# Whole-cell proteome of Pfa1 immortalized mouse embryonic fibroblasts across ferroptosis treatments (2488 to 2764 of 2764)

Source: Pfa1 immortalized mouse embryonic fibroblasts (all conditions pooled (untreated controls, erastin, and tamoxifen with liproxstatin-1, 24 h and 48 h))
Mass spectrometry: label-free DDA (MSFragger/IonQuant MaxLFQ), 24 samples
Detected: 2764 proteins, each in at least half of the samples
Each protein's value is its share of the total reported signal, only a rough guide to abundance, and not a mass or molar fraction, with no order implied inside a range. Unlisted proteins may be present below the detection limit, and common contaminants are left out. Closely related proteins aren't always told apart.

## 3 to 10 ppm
Symbol,Accession,Protein
Aarsd1,Q3THG9,Alanyl-tRNA editing protein Aarsd1
Abhd11,Q8K4F5,sn-1-specific diacylglycerol lipase ABHD11
Acox1,Q9R0H0,Peroxisomal acyl-coenzyme A oxidase 1
Actr10,Q9QZB7,Actin-related protein 10
Adnp,Q9Z103,Activity-dependent neuroprotector homeobox protein
Akt1s1,Q9D1F4,Proline-rich AKT1 substrate 1
Aldh16a1,Q571I9,Aldehyde dehydrogenase family 16 member A1
Alkbh5,Q3TSG4,RNA demethylase ALKBH5
Ap3m1,Q9JKC8,AP-3 complex subunit mu-1
Arfgap3,Q9D8S3,ADP-ribosylation factor GTPase-activating protein 3
Arhgap21,Q6DFV3,Rho GTPase-activating protein 21
Arl2,Q9D0J4,ADP-ribosylation factor-like protein 2
Armc10,Q9D0L7,Armadillo repeat-containing protein 10
Asap1,Q9QWY8,"Arf-GAP with SH3 domain, ANK repeat and PH domain-containing protein 1"
Ascc2,Q91WR3,Activating signal cointegrator 1 complex subunit 2
Ash2l,Q91X20,Set1/Ash2 histone methyltransferase complex subunit ASH2
Babam2,Q8K3W0,BRISC and BRCA1-A complex member 2
Bcar1,Q61140,Breast cancer anti-estrogen resistance protein 1
Ccdc115,AVQALREELDSK,Coiled-coil domain-containing protein 115
Ccdc167,Q9D162,Coiled-coil domain-containing protein 167
Ccdc43,Q9CR29,Coiled-coil domain-containing protein 43
Cdr2l,A2A6T1,Cerebellar degeneration-related protein 2-like
Cenpv,Q9CXS4,Centromere protein V
Chaf1a,Q9QWF0,Chromatin assembly factor 1 subunit A
Chrac1,Q9JKP8,Chromatin accessibility complex protein 1
Chtop,Q9CY57,Chromatin target of PRMT1 protein
Commd4,Q9CQ02,COMM domain-containing protein 4
Cops7b,Q8BV13,COP9 signalosome complex subunit 7b
Cpsf4,Q8BQZ5,Cleavage and polyadenylation specificity factor subunit 4
Creld2,Q9CYA0,Protein disulfide isomerase Creld2
Ctr9,Q62018,RNA polymerase-associated protein CTR9 homolog
Cul7,Q8VE73,Cullin-7
Cybc1,Q3TYS2,Cytochrome b-245 chaperone 1
Dbt,P53395,"Lipoamide acyltransferase component of branched-chain alpha-keto acid dehydrogenase complex, mitochondrial"
Dctn3,Q9Z0Y1,Dynactin subunit 3
Dcun1d1,Q9QZ73,DCN1-like protein 1
Ddx10,Q80Y44,Probable ATP-dependent RNA helicase DDX10
Dohh,Q99LN9,Deoxyhypusine hydroxylase
Drap1,Q9D6N5,Dr1-associated corepressor
Eef1akmt4,P0DPE0,EEF1A lysine methyltransferase 4
Eefsec,Q9JHW4,Selenocysteine-specific elongation factor
Eps15,P42567,Epidermal growth factor receptor substrate 15
Exoc1,Q8R3S6,Exocyst complex component 1
Exosc3,Q7TQK4,Exosome complex component RRP40
Exosc9,Q9JHI7,Exosome complex component RRP45
Fbxo22,Q78JE5,F-box only protein 22
Fpgs,P48760,"Folylpolyglutamate synthase, mitochondrial"
Gak,Q99KY4,Cyclin-G-associated kinase
Gbp2,Q9Z0E6,Guanylate-binding protein 2
Git1,Q68FF6,ARF GTPase-activating protein GIT1
Glmn,Q8BZM1,Glomulin
Golga2,Q921M4,Golgin subfamily A member 2
Golim4,Q8BXA1,Golgi integral membrane protein 4
Gpat3,Q8C0N2,Glycerol-3-phosphate acyltransferase 3
H2bc15,IASEASR,Histone H2B type 1-F/J/L
Haus7,Q8BKT8,HAUS augmin-like complex subunit 7
Hccs,P53702,Holocytochrome c-type synthase
Heatr5b,Q8C547,HEAT repeat-containing protein 5B
Heatr6,Q6P1G0,HEAT repeat-containing protein 6
Hebp1,Q9R257,Heme-binding protein 1
Hibch,Q8QZS1,"3-hydroxyisobutyryl-CoA hydrolase, mitochondrial"
Hmgcl,P38060,"Hydroxymethylglutaryl-CoA lyase, mitochondrial"
Hspa13,Q8BM72,Heat shock 70 kDa protein 13
Hypk,Q9CR41,Huntingtin-interacting protein K
Igf2bp2,Q5SF07,Insulin-like growth factor 2 mRNA-binding protein 2
Inpp5e,Q9JII1,Phosphatidylinositol polyphosphate 5-phosphatase type IV
Ints1,Q6P4S8,Integrator complex subunit 1
Ints14,Q8R3P6,Integrator complex subunit 14
Ints4,Q8CIM8,Integrator complex subunit 4
Isoc2a,P85094,Isochorismatase domain-containing protein 2A
Itgb5,O70309,Integrin beta-5
Kifc1,Q9QWT9,Kinesin-like protein KIFC1
Lamc1,P02468,Laminin subunit gamma-1
Larp4b,Q6A0A2,La-related protein 4B
Ldlr,P35951,Low-density lipoprotein receptor
Lig3,P97386,DNA ligase 3
Llph,Q9D945,Protein LLP homolog
Lrch4,Q921G6,Leucine-rich repeat and calponin homology domain-containing protein 4
Lxn,P70202,Latexin
Ly75,Q60767,Lymphocyte antigen 75
Mad1l1,Q9WTX8,Mitotic spindle assembly checkpoint protein MAD1
Mars2,Q499X9,"Methionine--tRNA ligase, mitochondrial"
Mettl13,Q91YR5,eEF1A lysine and N-terminal methyltransferase
Mettl16,Q9CQG2,RNA N(6)-adenosine-methyltransferase METTL16
Mfap1a,C0HKD8,Microfibrillar-associated protein 1A
Micall2,Q3TN34,MICAL-like protein 2
Minpp1,Q9Z2L6,Multiple inositol polyphosphate phosphatase 1
Mlkl,Q9D2Y4,Mixed lineage kinase domain-like protein
Mob4,Q6PEB6,MOB-like protein phocein
Morf4l2,Q9R0Q4,Mortality factor 4-like protein 2
Mpdu1,Q9R0Q9,Mannose-P-dolichol utilization defect 1 protein
Mrpl1,Q99N96,Large ribosomal subunit protein uL1m
Mrpl22,Q8BU88,Large ribosomal subunit protein uL22m
Mrpl43,Q99N89,Large ribosomal subunit protein mL43
Mrpl53,Q9D1H8,Large ribosomal subunit protein mL53
Mrps2,Q924T2,Small ribosomal subunit protein uS2m
Myh11,O08638,Myosin-11
Naa20,P61600,N-alpha-acetyltransferase 20
Naf1,Q3UMQ8,H/ACA ribonucleoprotein complex non-core subunit NAF1
Nde1,Q9CZA6,Nuclear distribution protein nudE homolog 1
Ndrg3,Q9QYF9,Protein NDRG3
Ndufab1,Q9CR21,"Acyl carrier protein, mitochondrial"
Nit2,Q9JHW2,Omega-amidase NIT2
Nmi,O35309,N-myc-interactor
Nucb2,P81117,Nucleobindin-2
Nup37,Q9CWU9,Nucleoporin Nup37
Optn,Q8K3K8,Optineurin
Otud7b,B2RUR8,OTU domain-containing protein 7B
Patl1,Q3TC46,Protein PAT1 homolog 1
Pclaf,Q9CQX4,PCNA-associated factor
Pcyox1,Q9CQF9,Prenylcysteine oxidase 1
Pea15,Q62048,Astrocytic phosphoprotein PEA-15
Phf10,Q9D8M7,PHD finger protein 10
Pigs,Q6PD26,GPI-anchor transamidase component PIGS
Pik3r1,P26450,Phosphatidylinositol 3-kinase regulatory subunit alpha
Pip4p2,Q9CZX7,"Type 2 phosphatidylinositol 4,5-bisphosphate 4-phosphatase"
Plbd2,Q3TCN2,Putative phospholipase B-like 2
Pold1,P52431,DNA polymerase delta catalytic subunit
Polr1a,O35134,DNA-directed RNA polymerase I subunit RPA1
Polr2g,P62488,DNA-directed RNA polymerase II subunit RPB7
Pom121,Q8K3Z9,Nuclear envelope pore membrane protein POM 121
Ppp1r10,Q80W00,Serine/threonine-protein phosphatase 1 regulatory subunit 10
Prcp,Q7TMR0,Lysosomal Pro-X carboxypeptidase
Prkar2b,P31324,cAMP-dependent protein kinase type II-beta regulatory subunit
Prmt3,Q922H1,Protein arginine N-methyltransferase 3
Rab3gap1,Q80UJ7,Rab3 GTPase-activating protein catalytic subunit
Rab3gap2,Q8BMG7,Rab3 GTPase-activating protein non-catalytic subunit
Rbbp6,P97868,E3 ubiquitin-protein ligase RBBP6
Rbm5,Q91YE7,RNA-binding protein 5
Rigi,Q6Q899,Antiviral innate immune response receptor RIG-I
RO60,O08848,RNA-binding protein Ro60
Rock1,P70335,Rho-associated protein kinase 1
Rpp25l,Q99JH1,Ribonuclease P protein subunit p25-like protein
Rpp38,Q80UU2,Ribonuclease P protein subunit p38
Rtn1,Q8K0T0,Reticulon-1
SCAAAGTECLISGWGNTK,SCAAAGTECLISGWGNTK,Trypsin
Scd2,P13011,Stearoyl-CoA desaturase 2
Sdf2l1,Q9ESP1,Stromal cell-derived factor 2-like protein 1
Sec24a,Q3U2P1,Protein transport protein Sec24A
Senp3,Q9EP97,Sentrin-specific protease 3
Setd3,Q91WC0,Actin-histidine N-methyltransferase
Slc39a14,Q75N73,Metal cation symporter ZIP14
Slx9,P58468,Ribosome biogenesis protein SLX9 homolog
Snap29,Q9ERB0,Synaptosomal-associated protein 29
Sp1,O89090,Transcription factor Sp1
Spats2,Q8K1N4,Spermatogenesis-associated serine-rich protein 2
Sptlc1,O35704,Serine palmitoyltransferase 1
Srxn1,Q9D975,Sulfiredoxin-1
Sumf2,Q8BPG6,Inactive C-alpha-formylglycine-generating enzyme 2
Thoc5,Q8BKT7,THO complex subunit 5 homolog
Tk1,P04184,"Thymidine kinase, cytosolic"
Tm9sf4,Q8BH24,Transmembrane 9 superfamily member 4
Tmem256,Q5F285,Transmembrane protein 256
Trappc3,O55013,Trafficking protein particle complex subunit 3
Trmt1,Q3TX08,tRNA (guanine(26)-N(2))-dimethyltransferase
Uap1l1,Q3TW96,UDP-N-acetylhexosamine pyrophosphorylase-like protein 1
Ube2g1,P62254,Ubiquitin-conjugating enzyme E2 G1
Ublcp1,Q8BGR9,Ubiquitin-like domain-containing CTD phosphatase 1
Ubqln4,Q99NB8,Ubiquilin-4
Ubr1,O70481,E3 ubiquitin-protein ligase UBR1
Usp36,B1AQJ2,Ubiquitin carboxyl-terminal hydrolase 36
Utp6,Q8VCY6,U3 small nucleolar RNA-associated protein 6 homolog
Vps35l,Q8BWQ6,VPS35 endosomal protein-sorting factor-like
Wapl,Q65Z40,Wings apart-like protein homolog
Wdhd1,P59328,WD repeat and HMG-box DNA-binding protein 1
Wdr4,Q9EP82,tRNA (guanine-N(7)-)-methyltransferase non-catalytic subunit WDR4
Wdr82,Q8BFQ4,WD repeat-containing protein 82
Xab2,Q9DCD2,Pre-mRNA-splicing factor SYF1
Ythdf1,P59326,YTH domain-containing family protein 1
Zfp2,P08043,Zinc finger protein ZFP2
Znf330,Q922H9,Zinc finger protein 330

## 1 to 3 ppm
Gene name,Protein id,Protein name
Abcb7,Q61102,"Iron-sulfur clusters transporter ABCB7, mitochondrial"
Alg2,Q9DBE8,"Alpha-1,3/1,6-mannosyltransferase ALG2"
Anapc7,Q9WVM3,Anaphase-promoting complex subunit 7
Brd7,O88665,Bromodomain-containing protein 7
Brox,Q8K2Q7,BRO1 domain-containing protein BROX
Cdc27,A2A6Q5,Cell division cycle protein 27 homolog
Cetn2,Q9R1K9,Centrin-2
Cfap36,Q8C6E0,Cilia- and flagella-associated protein 36
Clip1,Q922J3,CAP-Gly domain-containing linker protein 1
Coa7,Q921H9,Cytochrome c oxidase assembly factor 7
Cr1l,Q64735,Complement component receptor 1-like protein
Ctc1,Q5SUQ9,CST complex subunit CTC1
Ddrgk1,Q80WW9,DDRGK domain-containing protein 1
Dpp7,Q9ET22,Dipeptidyl peptidase 2
Dst,Q91ZU6,Dystonin
Ecsit,Q9QZH6,"Evolutionarily conserved signaling intermediate in Toll pathway, mitochondrial"
Eed,Q921E6,Polycomb protein EED
Emilin1,Q99K41,EMILIN-1
Exoc2,Q9D4H1,Exocyst complex component 2
Fam136a,Q9CR98,Protein FAM136A
Fbxo6,Q9QZN4,F-box only protein 6
Fbxw8,Q8BIA4,F-box/WD repeat-containing protein 8
Galk2,Q68FH4,N-acetylgalactosamine kinase
Gle1,Q8R322,mRNA export factor GLE1
Golga3,P55937,Golgin subfamily A member 3
Gtf3c1,Q8K284,General transcription factor 3C polypeptide 1
Gtse1,Q8R080,G2 and S phase-expressed protein 1
Hax1,O35387,HCLS1-associated protein X-1
Hgh1,Q8C3I8,Protein HGH1 homolog
Ilkap,Q8R0F6,Integrin-linked kinase-associated serine/threonine phosphatase 2C
Ing5,Q9D8Y8,Inhibitor of growth protein 5
Ints8,Q80V86,Integrator complex subunit 8
Kdm3b,Q6ZPY7,Lysine-specific demethylase 3B
Kif15,Q6P9L6,Kinesin-like protein KIF15
Lamb1,P02469,Laminin subunit beta-1
Macroh2a2,Q8CCK0,Core histone macro-H2A.2
Mcl1,P97287,Induced myeloid leukemia cell differentiation protein Mcl-1 homolog
Med11,Q9D8C6,Mediator of RNA polymerase II transcription subunit 11
Med21,Q9CQ39,Mediator of RNA polymerase II transcription subunit 21
Mon2,Q80TL7,Protein MON2 homolog
Mrrf,Q9D6S7,"Ribosome-recycling factor, mitochondrial"
Mtch1,Q791T5,Mitochondrial carrier homolog 1
Mtnd5,P03921,NADH-ubiquinone oxidoreductase chain 5
Nbn,Q9R207,Nibrin
Nosip,Q9D6T0,Nitric oxide synthase-interacting protein
Notch2,O35516,Neurogenic locus notch homolog protein 2
Nudcd3,Q8R1N4,NudC domain-containing protein 3
Opa1,P58281,"Dynamin-like GTPase OPA1, mitochondrial"
Paip2,Q9D6V8,Polyadenylate-binding protein-interacting protein 2
Pcid2,Q8BFV2,PCI domain-containing protein 2
Pdcl,Q9DBX2,Phosducin-like protein
Pex5,O09012,Peroxisomal targeting signal 1 receptor
Phf6,Q9D4J7,PHD finger protein 6
Pir,Q9D711,Pirin
Ppp1r9b,Q6R891,Neurabin-2
Prkci,Q62074,Protein kinase C iota type
Procr,Q64695,Endothelial protein C receptor
Prune1,Q8BIW1,Exopolyphosphatase PRUNE1
Ptk2,P34152,Focal adhesion kinase 1
Pycr1,Q922W5,"Pyrroline-5-carboxylate reductase 1, mitochondrial"
Rab35,Q6PHN9,Ras-related protein Rab-35
Ranbp9,P69566,Ran-binding protein 9
Rbm26,Q6NZN0,RNA-binding protein 26
Samd9l,Q69Z37,Sterile alpha motif domain-containing protein 9-like
Sardh,Q99LB7,"Sarcosine dehydrogenase, mitochondrial"
Sass6,Q80UK7,Spindle assembly abnormal protein 6 homolog
Sec16a,E9QAT4,Protein transport protein Sec16A
Sestd1,Q80UK0,SEC14 domain and spectrin repeat-containing protein 1
Sin3a,Q60520,Paired amphipathic helix protein Sin3a
Skic8,Q9ERF3,Superkiller complex protein 8
Sms,P97355,Spermine synthase
Sptlc2,P97363,Serine palmitoyltransferase 2
Stat6,P52633,Signal transducer and transcription activator 6
Tcf25,Q8R3L2,Ribosome quality control complex subunit TCF25
Timm22,Q9CQ85,Mitochondrial import inner membrane translocase subunit Tim22
Tmem14c,Q9CQN6,Transmembrane protein 14C
Tmx2,Q9D710,Thioredoxin-related transmembrane protein 2
Tom1,O88746,Target of Myb1 membrane trafficking protein
Tom1l2,Q5SRX1,TOM1-like protein 2
Tomm6,Q9CQN3,Mitochondrial import receptor subunit TOM6 homolog
Ttc4,Q8R3H9,Tetratricopeptide repeat protein 4
Ttf2,Q5NC05,Transcription termination factor 2
Ube2a,Q9Z255,Ubiquitin-conjugating enzyme E2 A
Vps26a,P40336,Vacuolar protein sorting-associated protein 26A
Wdr11,Q8K1X1,WD repeat-containing protein 11
Xrcc5,P27641,X-ray repair cross-complementing protein 5
Yy1,Q00899,Transcriptional repressor protein YY1
Zmat2,Q9CPW7,Zinc finger matrin-type protein 2

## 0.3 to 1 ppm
Symbol,Protein id,Name
Bag5,Q8CI32,BAG family molecular chaperone regulator 5
Ckap2l,Q7TS74,Cytoskeleton-associated protein 2-like
Cyp1b1,Q64429,Cytochrome P450 1B1
Erbin,Q80TH2,Erbin
Git2,Q9JLQ2,ARF GTPase-activating protein GIT2
Grk6,O70293,G protein-coupled receptor kinase 6
Gtf3c4,Q8BMQ2,General transcription factor 3C polypeptide 4
Ints2,Q80UK8,Integrator complex subunit 2
Kcmf1,Q80UY2,E3 ubiquitin-protein ligase KCMF1
Lrch3,Q8BVU0,DISP complex protein LRCH3
Manbal,Q9D8X0,Protein MANBAL
Nf1,Q04690,Neurofibromin
Ovca2,Q9D7E3,Esterase OVCA2
Pgpep1,Q9ESW8,Pyroglutamyl-peptidase 1
Plcb3,P51432,"1-phosphatidylinositol 4,5-bisphosphate phosphodiesterase beta-3"
R3hcc1,Q8BSI6,R3H and coiled-coil domain-containing protein 1
Tacc1,Q6Y685,Transforming acidic coiled-coil-containing protein 1
Zmiz1,Q6P1E1,Zinc finger MIZ domain-containing protein 1